== asnS (Asparagine--tRNA ligase) in Akkermansia muciniphila ==

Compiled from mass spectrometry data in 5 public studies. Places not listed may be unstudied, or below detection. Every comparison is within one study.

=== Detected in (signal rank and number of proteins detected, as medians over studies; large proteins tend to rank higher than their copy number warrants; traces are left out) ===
• cultured cells; rank 610 of 1400 (4 studies, 380 to 650)

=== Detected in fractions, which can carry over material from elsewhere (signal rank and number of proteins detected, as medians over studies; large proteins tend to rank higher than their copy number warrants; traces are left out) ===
• cultured cells, extracellular vesicles; rank 240 of 1200 (1 study)
• cultured cells, EV-free supernatant; rank 220 of 1000 (1 study)

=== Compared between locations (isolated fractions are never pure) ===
• extracellular vesicles vs EV-free supernatant, in secreted fractions of Akkermansia muciniphila culture medium: 1.8x lower (n=3)